Title: Mus musculus BRISC complex subunit Abraxas 2 (Abraxas2)

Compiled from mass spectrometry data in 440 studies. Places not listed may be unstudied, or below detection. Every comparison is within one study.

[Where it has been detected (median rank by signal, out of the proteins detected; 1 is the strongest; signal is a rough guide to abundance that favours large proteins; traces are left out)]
reticulocytes [#600 of 2500 (1 study)]
cancer-associated fibroblasts [#1100 of 5500 (1 study)]
IMG microglial cells [#1400 of 7700 (2 studies, 1200 to 1600)]
peritoneal macrophages [#1300 of 6800 (1 study)]
pancreatic islets [#1500 of 7200 (4 studies, 1200 to 2500)]
cultured microglia [#1600 of 7000 (1 study)]
spinal cord macrophages [#1800 of 8400 (1 study)]
BMA3.1A7 cells [#1500 of 5500 (1 study)]
muscle stem cells [#1700 of 5900 (2 studies, 1300 to 2100)]
tenocytes [#1700 of 6200 (1 study)]
CGR8 cells [#1700 of 6000 (1 study)]
bone marrow-derived macrophages [#1800 of 6100 (9 studies, middle half 1600 to 2400)]
immortalized bone marrow-derived macrophages [#1500 of 3900 (4 studies, 1300 to 2200)]
mast cells [#1900 of 6600 (1 study)]
macrophages [#1800 of 5500 (2 studies, 1400 to 2100)]
oocytes [#1600 of 4700 (2 studies, 1500 to 1800)]
splenic red pulp macrophages [#1900 of 6400 (1 study)]
late 2-cell embryo [#1700 of 5200 (2 studies, 1500 to 2000)]
late 1-cell embryo [#1800 of 5200 (2 studies, 1500 to 2000)]
naive CD8+ T cells [#1700 of 4700 (2 studies, 1300 to 2100)]
sciatic nerve [#2000 of 6700 (4 studies, 760 to 2900)]
lung neutrophils [#1600 of 4200 (1 study)]
nucleus pulposus [#1700 of 4300 (1 study)]
peritoneal mast cells [#1800 of 4700 (1 study)]
naive CD4+ T cells [#1800 of 4500 (1 study)]
primary neurons [#2500 of 9200 (1 study)]
Hoxb8-derived macrophages [#1700 of 4300 (1 study)]
B cells [#2000 of 6000 (3 studies, 1600 to 3300)]
lung adenocarcinoma cells [#2000 of 5500 (1 study)]
γδT17 cells [#2100 of 6100 (1 study)]
MII oocytes [#1900 of 5200 (2 studies, 1600 to 2200)]
RAW264.7 cells [#1900 of 5300 (3 studies, 1400 to 2100)]
olfactory bulb [#1900 of 5200 (2 studies, 1700 to 2100)]
dorsal root ganglion [#2400 of 7900 (3 studies, 2100 to 2600)]
bone marrow neutrophils [#1700 of 3800 (2 studies, 1500 to 1900)]
AML cells [#2100 of 5600 (1 study)]
pancreas [#2400 of 7400 (2 studies, 1800 to 3000)]
leukemia stem cells [#2100 of 6100 (2 studies, 1400 to 2900)]
diaphragm [#2200 of 6100 (1 study)]
visceral adipose tissue [#2600 of 8700 (1 study)]
microglia [#2200 of 6300 (7 studies, 1600 to 3600)]
peritoneal exudate cells [#1900 of 4700 (1 study)]
lens fiber cells [#1300 of 2300 (1 study)]
subcutaneous adipose tissue [#2600 of 8700 (1 study)]
MutuDC cells [#2300 of 6400 (1 study)]
E0771 cells [#2200 of 6000 (1 study)]
liver sinusoidal endothelial cells [#2300 of 6500 (1 study)]
mammary tumor cells [#1500 of 2700 (1 study)]
nucleus accumbens [#2100 of 5400 (1 study)]
kidney tubules [#2300 of 6100 (2 studies)]
frontal cortex [#2200 of 5400 (2 studies, 1600 to 2700)]
J774A.1 cells [#2300 of 5900 (1 study)]
glomerulus [#2400 of 6200 (4 studies, 2000 to 3100)]
prefrontal cortex [#2400 of 6200 (3 studies, 2300 to 2900)]
Th2 cells [#2600 of 7200 (2 studies, 2300 to 2800)]
paw skin [#2500 of 6900 (2 studies, 2200 to 2900)]
preosteoclasts [#2300 of 5600 (1 study)]
spleen [#2600 of 7000 (10 studies, middle half 2200 to 3500)]
bone marrow-derived dendritic cells (Mus musculus with Murine coronavirus) [#1600 of 2600 (1 study)]
cerebellum [#2500 of 6300 (6 studies, 1800 to 3500)]
blood myeloid cells [#2400 of 6000 (1 study)]
podocytes [#2300 of 5500 (2 studies, 2200 to 2400)]
epididymal white adipose tissue [#2300 of 5500 (4 studies, 1700 to 3900)]
gastrocnemius muscle [#2000 of 4100 (3 studies, 980 to 3500)]
small intestine epithelium [#2200 of 4900 (1 study)]
bone marrow-derived dendritic cells [#1600 of 2600 (1 study)]
posterior presomitic mesoderm [#2700 of 7400 (1 study)]
jejunum [#2800 of 7600 (2 studies, 2700 to 2800)]
midbrain [#2300 of 5100 (1 study)]
glomeruli [#3100 of 9700 (1 study)]
immortalized macrophages [#1900 of 3400 (2 studies, 1100 to 2700)]
natural killer cells [#2200 of 4600 (1 study)]
embryonic fibroblasts [#2600 of 6400 (17 studies, middle half 2300 to 3500)]
Paneth cells [#2200 of 4600 (1 study)]
blastocyst [#2400 of 5200 (2 studies, 2300 to 2400)]
embryonic cerebral cortex [#2600 of 6200 (2 studies, 2200 to 3000)]
astrocytes [#2700 of 6800 (2 studies, 1600 to 3800)]
bEnd.3 cells [#2400 of 5300 (2 studies, 2200 to 2600)]
T cells [#2700 of 6800 (2 studies, 2100 to 3300)]
B16 cells [#2500 of 5600 (1 study)]
liver-recruited macrophages [#2200 of 4600 (1 study)]
MH22a cells [#2600 of 6300 (1 study)]
thoracic aorta [#2900 of 7900 (1 study)]
Paneth cells (Mus musculus with Salmonella enterica) [#2200 of 4600 (1 study)]
liver [#2400 of 5400 (60 studies, middle half 2100 to 2900)]
somites [#2900 of 7500 (1 study)]
osteoclasts [#1900 of 3400 (1 study)]
CD4+ T cells [#2800 of 7100 (7 studies, 2200 to 3700)]
synovial fluid cells [#1900 of 3100 (1 study)]
soleus muscle [#2300 of 4900 (2 studies, 1900 to 2800)]
lymph node T cells [#2800 of 7000 (1 study)]
activated B cells [#3000 of 7800 (2 studies, 2900 to 3000)]
CD8+ T cells [#2800 of 6700 (11 studies, middle half 2300 to 3400)]
kidney glomerulus [#3200 of 8800 (1 study)]
activated CD4+ T cells [#2300 of 4800 (1 study)]
anterior presomitic mesoderm [#2900 of 7500 (1 study)]
hypothalamus [#2600 of 6000 (5 studies, 1800 to 4100)]
right ventricle [#2400 of 4900 (3 studies, 1800 to 2400)]
right atrium [#2500 of 5500 (2 studies, 2300 to 2700)]
spleen B cells [#2600 of 5900 (2 studies, 2300 to 3000)]
left ventricle [#2400 of 4900 (4 studies, 1700 to 3000)]
blood progenitor cells [#3200 of 8300 (1 study)]
left atrium [#2500 of 5300 (2 studies, 2200 to 2800)]
cerebral cortex [#2800 of 6500 (10 studies, middle half 2400 to 3300)]
C2C12 cells [#2700 of 6100 (2 studies, 2600 to 2800)]
small intestine [#2900 of 6900 (1 study)]
preMegE bone marrow progenitors [#2300 of 4200 (1 study)]
spinal cord stem cell cultures [#2500 of 4900 (1 study)]
marginal zone B cells [#2500 of 4900 (1 study)]
splenic marginal zone B cells [#2500 of 4900 (1 study)]
preCFU-E bone marrow progenitors [#2400 of 4400 (1 study)]
heart [#2500 of 4800 (13 studies, middle half 2300 to 3200)]
lineage-negative bone marrow cells [#2300 of 4000 (1 study)]
kidney [#2700 of 5700 (17 studies, middle half 2100 to 3300)]
N9 microglia [#2900 of 6300 (1 study)]
Hepa 1-6 cells [#3200 of 7800 (1 study)]
embryo [#2700 of 5400 (2 studies, 1900 to 3400)]
thymus [#3200 of 7800 (3 studies, 2300 to 3400)]
gastric epithelial cells [#2400 of 4400 (1 study)]
dentate gyrus [#2300 of 3800 (2 studies, 1700 to 2800)]
thalamus [#3400 of 8800 (1 study)]
brown adipose tissue [#2800 of 5600 (6 studies, 2200 to 3200)]
tibialis anterior muscle [#2000 of 3000 (1 study)]
intestinal epithelial cells [#3200 of 7300 (1 study)]
gonadal adipose tissue [#3000 of 6400 (1 study)]
cortical neurons [#2900 of 6000 (5 studies, 2100 to 3200)]
reprogrammed hepatocytes [#2300 of 3800 (1 study)]
muscle-tendon junction [#2200 of 3400 (1 study)]
mesangial cells [#2200 of 3500 (1 study)]
corpus callosum [#2700 of 5100 (2 studies, 2000 to 3300)]
hippocampus [#2700 of 5200 (23 studies, middle half 2100 to 3200)]
KPK cells [#2300 of 3700 (1 study)]
heart left ventricle [#2600 of 4700 (2 studies, 2200 to 3000)]
hepatocytes [#3200 of 7100 (2 studies, 2100 to 4300)]
hippocampal neurons [#3300 of 7300 (2 studies, 3200 to 3300)]
muscle [#2300 of 3500 (1 study)]
brain [#2900 of 5800 (25 studies, middle half 2600 to 3400)]
striatum [#2900 of 5700 (7 studies, 1600 to 3900)]
cortical cultures (Mus musculus with Human alphaherpesvirus 1) [#2500 of 4100 (1 study)]
glomerular endothelial cells [#2400 of 4000 (1 study)]
spinal cord [#2300 of 3500 (3 studies, 2200 to 3200)]
primary hepatocytes [#2700 of 4900 (2 studies, 2300 to 3200)]
subcutaneous white adipose tissue [#3000 of 6100 (3 studies, 1600 to 3800)]
alveolar macrophages [#2500 of 4000 (1 study)]
bone marrow [#3400 of 7600 (2 studies, 3200 to 3600)]
neocortex [#2800 of 5100 (1 study)]
skeletal muscle [#2400 of 3700 (8 studies, middle half 2000 to 2800)]
lung fibroblasts [#3300 of 7100 (1 study)]
colon [#3400 of 7500 (5 studies, 1800 to 4500)]
ML-1 cells [#3300 of 7000 (1 study)]
cortical cultures [#2600 of 4200 (1 study)]
fibroblasts [#3500 of 7900 (1 study)]
large intestine [#3400 of 7300 (1 study)]
head [#3000 of 5800 (1 study)]
cecum [#2600 of 4200 (1 study)]
colon epithelial cells [#3300 of 6800 (3 studies, 2900 to 4700)]
pancreatic cancer organoids [#2900 of 5100 (1 study)]
lung tumor [#2800 of 5000 (2 studies, 1900 to 3700)]
gonadal white adipocytes [#3500 of 7600 (1 study)]
spermatogonia [#3400 of 7300 (1 study)]
neuroblastoma tumor [#3700 of 8200 (2 studies, 3600 to 3800)]
cortical astrocytes [#3300 of 6500 (1 study)]
hematopoietic progenitor cells [#3300 of 6600 (1 study)]
intestinal organoids [#3000 of 5300 (2 studies, 2500 to 3400)]
ileum [#3200 of 6100 (1 study)]
brain endothelial cells [#3000 of 5500 (3 studies, 2100 to 3900)]
distal colon [#3200 of 6000 (1 study)]
cardiac outflow tract [#3300 of 6200 (1 study)]
bone marrow monocytes [#2600 of 4100 (1 study)]
gastruloids [#3100 of 5500 (1 study)]
spermatocytes [#3500 of 7000 (1 study)]
lung [#3400 of 6500 (12 studies, middle half 2900 to 3600)]
proximal colon [#3300 of 5900 (1 study)]
bone marrow pro/pre-B cells [#2800 of 4200 (1 study)]
Ba/F3 cells [#3100 of 5300 (2 studies, 3000 to 3200)]
retina [#3700 of 7500 (2 studies, 3500 to 3900)]
intestinal crypts [#2700 of 4100 (1 study)]
LLC cells [#3200 of 5500 (1 study)]
NIH-3T3 cells [#3300 of 5700 (3 studies, 2100 to 4500)]
kidney medullary cells [#2800 of 4200 (1 study)]
liver endothelial cells [#2800 of 4100 (1 study)]
testis [#4000 of 8400 (5 studies, 2700 to 4700)]
forebrain [#3800 of 7600 (1 study)]
B16-F10 cells [#3800 of 7400 (1 study)]
cytotoxic T cells [#3600 of 6700 (4 studies, 3200 to 4000)]
calvarial osteoblasts [#3100 of 4800 (1 study)]
NSC-34 cells [#3500 of 6300 (1 study)]
stomach [#3900 of 7700 (3 studies, 2500 to 4000)]
pancreatic epithelial cells [#3300 of 5400 (1 study)]
adipose tissue [#3700 of 6500 (1 study)]
primary myoblasts [#3500 of 6000 (1 study)]
ovary [#3800 of 6900 (2 studies)]
small cell lung cancer cells [#3500 of 5700 (1 study)]
BV-2 cells [#3700 of 6200 (3 studies, 2400 to 3800)]
MEF cells [#3300 of 5100 (1 study)]
embryonic stem cells [#3500 of 5700 (13 studies, middle half 3300 to 4000)]
activated splenocytes [#3400 of 5000 (1 study)]
round spermatids [#3700 of 6100 (2 studies, 3400 to 4000)]
pericytes [#3500 of 5000 (1 study)]
mIMCD3 cells [#3600 of 5400 (1 study)]
hepatoma cells [#4600 of 8600 (1 study)]
embryo head [#4400 of 7400 (1 study)]
Neuro-2a cells [#4200 of 6900 (3 studies, 690 to 4400)]
spinal cord neural stem cells [#3700 of 5400 (1 study)]
intestine [#4500 of 7800 (2 studies, 4000 to 5000)]
LM3 cells [#4000 of 5800 (1 study)]
bone marrow inflammatory monocytes [#4400 of 6700 (1 study)]
pluripotent stem cells [#4800 of 7000 (1 study)]
pancreatic cancer cells [#4900 of 7100 (1 study)]

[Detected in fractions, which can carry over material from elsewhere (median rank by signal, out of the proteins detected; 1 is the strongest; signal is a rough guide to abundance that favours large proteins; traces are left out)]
bone marrow, cytoplasm [#1400 of 7300 (1 study)]
cortical neuron neurites, neurites [#1300 of 4500 (1 study)]

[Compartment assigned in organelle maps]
cytoplasm [liver]

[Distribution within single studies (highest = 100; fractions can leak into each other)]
cultured microglia 100, microglia 65, BV-2 cells 44
fractions of neural stem cells: cytosol 100, whole 47, nucleus 7
fractions of 4T1 cells: large extracellular vesicles 100, 2800 g pellet 92, small extracellular vesicles 60, blebbisomes 30, down to motile vesicles 7

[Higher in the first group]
DSS colitis day 10 vs healthy [decellularized extracellular matrix of colon from mice]: 1.8x (n=5)
hepatocyte-specific Atg7 knockout vs control [cytoplasmic fraction of livers from 3-month-old C57BL/6 mice]: 1.9x
hepatocyte Atg7 knockout with p62 S351A vs control [cytoplasmic fraction of livers from 3-month-old C57BL/6 mice]: 1.6x
valinomycin vs vehicle [mouse NIH-3T3 fibroblasts]: quantified only in Valinomycin (n=3)
round spermatids vs late diplotene spermatocytes [sorted male germ cells from mouse testis]: 1.9x (n=3)

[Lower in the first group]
activated vs naive [primary B cells from mouse lymph nodes]: 3.5x (n=3)
anti-CD40 + IL-4 (40 h) vs naive [B cells purified from lymph nodes of adult C57BL/6 mice]: 1.5x (n=3)
anti-IgM + anti-CD40 (40 h) vs naive [B cells purified from lymph nodes of adult C57BL/6 mice]: 1.8x (n=3)
anti-IgM + anti-CD40 + IL-4 (40 h) vs naive [B cells purified from lymph nodes of adult C57BL/6 mice]: 1.6x (n=3)
anti-IgM + IL-4 (40 h) vs naive [B cells purified from lymph nodes of adult C57BL/6 mice]: 1.5x (n=3)
wild-type C. rodentium-attached cells (6 dpi) vs uninfected [EpCAM+ colonic epithelial cells sorted from distal colon of C57BL/6 mice]: 1.8x (n=3)
CRM12 C. rodentium-attached cells (6 dpi) vs uninfected [EpCAM+ colonic epithelial cells sorted from distal colon of C57BL/6 mice]: 2x (n=3)
CYLD-deficient vs wild-type, day 4 of reprogramming [mouse embryonic fibroblasts and early iPSC colonies during reprogramming with Yamanaka factors]: 1.6x (n=3)
dTAG-V1 (24 h) vs DMSO [ZFP143-FKBP knock-in E14 mouse embryonic stem cells]: 1.7x (n=4)
wild-type Citrobacter rodentium infection vs uninfected [intestinal epithelial cells isolated from the colon of mice]: 1.4x (n=2)
osmotic stress (sucrose 450 mosm/L, 24 h) vs control medium, both mock transfected [mouse embryonic fibroblast (MEF) cells]: 1.8x (n=5)
4F mini-oocytes (day 21) vs in vivo fully grown oocytes [oocyte-like cells (mini-oocytes) induced in culture from mouse embryonic stem cells vs fully grown oocytes collected from ovaries of mice]: 4.1x (n=3)
Mov10l1 conditional knockout vs littermate control [testes of adult mice]: 1.9x (n=5)

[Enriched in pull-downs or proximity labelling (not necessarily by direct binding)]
R3 peptide pull-down vs A3 control peptide pull-down [pull-downs with biotinylated peptides from sciatic nerve axoplasm of mice]: quantified only in R3 peptide (n=3)

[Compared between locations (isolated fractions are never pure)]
MoVes vs small EVs [extracellular vesicles from mouse 4T1 breast cancer cells]: 8.2x lower (n=3)
MoVes vs large EVs [extracellular vesicles from mouse 4T1 breast cancer cells]: 17x lower (n=3)
dorsal spinal cord vs dorsal root ganglia [Mus musculus]: 1.7x lower (n=6)
liver vs brain [Mus musculus]: 1.5x higher (n=2)
nucleus vs whole cell input [mouse neural stem cells]: 6.4x lower (n=4)
nucleus vs cytosol [mouse neural stem cells]: 14x lower (n=4)

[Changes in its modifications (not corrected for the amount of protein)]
S280 phosphorylation (Q3TCJ1): insulin (100 nM, 10 min) vs no insulin, in dexamethasone-treated cells [mouse 3T3-L1 adipocytes differentiated in culture]: 2.9x higher (n=4)
S280 phosphorylation (Q3TCJ1): insulin (100 nM, 10 min) vs no insulin, in MPQ-treated cells [mouse 3T3-L1 adipocytes differentiated in culture]: 2.9x higher (n=4)
S280 phosphorylation (Q3TCJ1): insulin (100 nM, 10 min) vs no insulin, in antimycin A-treated cells [mouse 3T3-L1 adipocytes differentiated in culture]: 1.9x higher (n=4)
S284 phosphorylation (Q3TCJ1): norepinephrine (30 min) vs untreated [isolated pancreatic islets of mice]: 1.7x lower (n=3)
S286 phosphorylation (Q3TCJ1): norepinephrine (30 min) vs untreated [isolated pancreatic islets of mice]: 1.8x lower (n=3)